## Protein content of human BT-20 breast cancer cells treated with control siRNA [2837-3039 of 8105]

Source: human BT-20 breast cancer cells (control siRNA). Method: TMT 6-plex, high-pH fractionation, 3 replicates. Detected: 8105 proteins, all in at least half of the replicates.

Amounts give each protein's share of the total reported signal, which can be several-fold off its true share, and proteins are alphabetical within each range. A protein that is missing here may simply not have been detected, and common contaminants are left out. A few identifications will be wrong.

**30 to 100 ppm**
Aladin (AAAS); Low molecular weight phosphotyrosine protein phosphatase (ACP1); Acireductone dioxygenase (ADI1); Chitobiosyldiphosphodolichol beta-mannosyltransferase (ALG1); Anoctamin-10 (ANO10); AP-3 complex subunit mu-1 (AP3M1); Rho guanine nucleotide exchange factor 16 (ARHGEF16); Arpin (ARPIN); Activating signal cointegrator 1 complex subunit 2 (ASCC2); Phospholipid-transporting ATPase IG (ATP11C); ATP synthase peripheral stalk subunit F6, mitochondrial (ATP5PF); Aurora kinase A (AURKA); Beta-1,4-galactosyltransferase 1 (B4GALT1); Basal cell adhesion molecule (BCAM); Uncharacterized protein C19orf47 (C19orf47); Calcium/calmodulin-dependent protein kinase type II subunit gamma (CAMK2G); F-actin-capping protein subunit alpha-2 (CAPZA2); Caspase recruitment domain-containing protein 9 (CARD9); Coiled-coil domain-containing protein 127 (CCDC127); Coiled-coil domain-containing protein 22 (CCDC22); Coiled-coil domain-containing protein 50 (CCDC50); Mitochondrial potassium channel (CCDC51); Coiled-coil domain-containing protein 93 (CCDC93); Cyclin-T1 (CCNT1); Chromatin assembly factor 1 subunit A (CHAF1A); Chromatin assembly factor 1 subunit B (CHAF1B).
Protein cholesin (CHLSN); Protein capicua homolog (CIC); CLIP-associating protein 2 (CLASP2); CCR4-NOT transcription complex subunit 2 (CNOT2); Protein canopy homolog 2 (CNPY2); Cytochrome c oxidase assembly factor 6 homolog (COA6); Coatomer subunit zeta-1 (COPZ1); Coronin-7 (CORO7); Crk-like protein (CRKL); Casein kinase 2, beta polypeptide, isoform CRA_d (CSNK2B); C-terminal-binding protein 1 (CTBP1); Cullin-7 (CUL7); Protein CutA (CUTA); m7GpppX diphosphatase (DCPS); DNA damage-binding protein 2 (DDB2); D-dopachrome decarboxylase (DDT); Diablo IAP-binding mitochondrial protein (DIABLO); Protein DOP1B (DOP1B); tRNA-dihydrouridine(20) synthase [NAD(P)+]-like (DUS2); Dual specificity protein phosphatase 3 (DUSP3); Elongation factor 1-alpha 1 (EEF1A1); Translation initiation factor eIF2B subunit delta (EIF2B4); ER membrane protein complex subunit 10 (EMC10); Epidermal growth factor receptor kinase substrate 8-like protein 1 (EPS8L1); DNA excision repair protein ERCC-6-like (ERCC6L); Endoplasmic reticulum-Golgi intermediate compartment protein 1 (ERGIC1).
Exosome complex component RRP43 (EXOSC8); Protocadherin Fat 1 (FAT1); F-box/LRR-repeat protein 18 (FBXL18); Fermitin family homolog 2 (FERMT2); Pre-mRNA 3'-end-processing factor FIP1 (FIP1L1); Alpha-ketoglutarate-dependent dioxygenase FTO (FTO); Lysosomal alpha-glucosidase (GAA); Transcriptional repressor p66-beta (GATAD2B); Glutaryl-CoA dehydrogenase, mitochondrial (GCDH); ATPase GET3 (GET3); Ribosome-releasing factor 2, mitochondrial (GFM2); Growth hormone-inducible transmembrane protein (GHITM); mRNA export factor GLE1 (GLE1); Glia maturation factor beta (GMFB); Progranulin (GRN); Glutamate-rich WD repeat-containing protein 1 (GRWD1); General transcription factor 3C polypeptide 2 (GTF3C2); PTB domain-containing engulfment adapter protein 1 (GULP1); Beta-glucuronidase (GUSB); Haloacid dehalogenase-like hydrolase domain-containing protein 3 (HDHD3); Haloacid dehalogenase-like hydrolase domain-containing 5 (HDHD5); Lymphoid-specific helicase (HELLS); 3'-5' exoribonuclease HELZ2 (HELZ2); Probable E3 ubiquitin-protein ligase HERC1 (HERC1); HLA class I histocompatibility antigen, alpha chain E (HLA-E); High mobility group nucleosome-binding domain-containing protein 4 (HMGN4).
Protein Hook homolog 1 (HOOK1); Heparan sulfate 2-O-sulfotransferase 1 (HS2ST1); Protein HSPE1-MOB4 (HSPE1-MOB4); Integrin-linked kinase-associated serine/threonine phosphatase 2C (ILKAP); U3 small nucleolar ribonucleoprotein protein IMP4 (IMP4); Integrator complex subunit 13 (INTS13); Integrator complex subunit 7 (INTS7); Lysine-specific demethylase 5B (KDM5B); Kinesin-like protein KIF15 (KIF15); Importin subunit alpha-5 (KPNA1); Leucine carboxyl methyltransferase 1 (LCMT1); LIM and cysteine-rich domains protein 1 (LMCD1); Lysophospholipid acyltransferase 5 (LPCAT3); Volume-regulated anion channel subunit LRRC8D (LRRC8D); Membrane-associated guanylate kinase, WW and PDZ domain-containing protein 1 (MAGI1); Lysosomal alpha-mannosidase (MAN2B1); Methionine adenosyltransferase 2 subunit beta (MAT2B); Methyl-CpG-binding domain protein 3 (MBD3); Mediator of RNA polymerase II transcription subunit 13 (MED13); Methionine aminopeptidase 1 (METAP1); Alpha-1,3-mannosyl-glycoprotein 4-beta-N-acetylglucosaminyltransferase B (MGAT4B); Microsomal glutathione S-transferase 3 (MGST3); Mitotic deacetylase-associated SANT domain protein (MIDEAS); Malonyl-CoA decarboxylase, mitochondrial (MLYCD); ATPase MORC2 (MORC2); MORC family CW-type zinc finger protein 3 (MORC3).
3-mercaptopyruvate sulfurtransferase (MPST); Large ribosomal subunit protein uL13m (MRPL13); Large ribosomal subunit protein bL17m (MRPL17); Large ribosomal subunit protein mL46 (MRPL46); Large ribosomal subunit protein mL65 (MRPS30); Ribosome-recycling factor, mitochondrial (MRRF); Metastasis-associated protein MTA3 (MTA3); Myotrophin (MTPN); Diphosphomevalonate decarboxylase (MVD); E3 ubiquitin-protein ligase MYCBP2 (MYCBP2); F-box only protein 50 (NCCRP1); Nicastrin (NCSTN); NDRG family member 3, isoform CRA_c (NDRG3); NADH dehydrogenase [ubiquinone] 1 beta subcomplex subunit 5, mitochondrial (NDUFB5); Sialidase-1 (NEU1); RNA-binding protein NOB1 (NOB1); U3 small nucleolar RNA-associated protein NOL7 (NOL7); Epididymal secretory protein E1 (NPC2); Nucleoporin NUP35 (NUP35); Alpha-parvin (PARVA); Protein PAT1 homolog 1 (PATL1); PAX3- and PAX7-binding protein 1 (PAXBP1); Phosducin-like protein 3 (PDCL3); Peroxisomal biogenesis factor 19 (PEX19); Phosphorylase b kinase regulatory subunit alpha, skeletal muscle isoform (PHKA1); Phosphoinositide 3-kinase regulatory subunit 4 (PIK3R4).
Phospholipase D2 (PLD2); Phosphomevalonate kinase (PMVK); DNA-directed RNA polymerases I, II, and III subunit RPABC1 (POLR2E); Liprin-beta-2 (PPFIBP2); Protoporphyrinogen oxidase (PPOX); Serine/threonine-protein phosphatase 2A 56 kDa regulatory subunit gamma isoform (PPP2R5C); Protein kinase C iota type (PRKCI); Pre-mRNA-splicing factor 38B (PRPF38B); Proteasome subunit beta type-10 (PSMB10); Proteasome assembly chaperone 1 (PSMG1); Peptidyl-tRNA hydrolase 2, mitochondrial (PTRH2); Glycogen phosphorylase, liver form (PYGL); Transcriptional regulator QRICH1 (QRICH1); Glutamine and serine-rich protein 1 (QSER1); Ran-binding protein 3 (RANBP3); Ras-associated and pleckstrin homology domains-containing protein 1 (RAPH1); Ribosomal oxygenase 2 (RIOX2); Large ribosomal subunit protein eL29 (RPL29); Ribosomal protein uL30-like (RPL7L1); Regulatory-associated protein of mTOR (RPTOR); RRP15-like protein (RRP15); RUN and FYVE domain-containing protein 2 (RUFY2); RUS family member 1 (RUSF1); Protein S100-A14 (S100A14); Secretory carrier-associated membrane protein 1 (SCAMP1); Protein transport protein Sec24A (SEC24A).
Actin-histidine N-methyltransferase (SETD3); Histone-lysine N-methyltransferase SETDB1 (SETDB1); Protein Shroom3 (SHROOM3); Sialate O-acetylesterase (SIAE); Superkiller complex protein 8 (SKIC8); Mitochondrial glutamate carrier 1 (SLC25A22); Acetyl-coenzyme A transporter 1 (SLC33A1); Choline transporter-like protein 1 (SLC44A1); Pre-mRNA-splicing factor SLU7 (SLU7); U2 small nuclear ribonucleoprotein B'' (SNRPB2); Small nuclear ribonucleoprotein E (SNRPE); Putative small nuclear ribonucleoprotein G-like protein 15 (SNRPGP15); Sterol O-acyltransferase 1 (SOAT1); Nuclear autoantigen Sp-100 (SP100); Serine palmitoyltransferase 2 (SPTLC2); S1 RNA-binding domain-containing protein 1 (SRBD1); STE20/SPS1-related proline-alanine-rich protein kinase (STK39); Syntaxin-18 (STX18); Surfeit locus protein 4 (SURF4); Synaptophysin-like protein 1 (SYPL1); Synaptotagmin-like protein 4 (SYTL4); Antigen peptide transporter 2 (TAP2); TBC1 domain family member 15 (TBC1D15); Transcriptional enhancer factor TEF-5 (TEAD3); Complex I assembly factor TIMMDC1, mitochondrial (TIMMDC1); Transmembrane and coiled-coil domains protein 1 (TMCC1).
Transmembrane and coiled-coil domain-containing protein 3 (TMCO3); Transmembrane protein 33 (TMEM33); Mechanosensitive cation channel TMEM63A (TMEM63A); Thymosin beta-4 (TMSB4X); Target of Myb1 membrane trafficking protein (TOM1); EKC/KEOPS complex subunit TP53RK (TP53RK); Trafficking protein particle complex subunit 3 (TRAPPC3); tRNA (adenine(58)-N(1))-methyltransferase non-catalytic subunit TRM6 (TRMT6); Transient receptor potential cation channel subfamily M member 4 (TRPM4); Gamma-taxilin (TXLNG); Thioredoxin domain-containing protein 12 (TXNDC12); Ubiquitin-like modifier-activating enzyme 7 (UBA7); Ubiquitin-conjugating enzyme E2 H (UBE2H); UBX domain-containing protein 7 (UBXN7); Ubiquitin carboxyl-terminal hydrolase isozyme L3 (UCHL3); Vesicle transport protein USE1 (USE1); U3 small nucleolar RNA-associated protein 18 homolog (UTP18); Vacuolar protein sorting-associated protein 33B (VPS33B); WASH complex subunit 5 (WASHC5); YTH domain-containing family protein 2 (YTHDF2); Zinc finger CCCH domain-containing protein 4 (ZC3H4).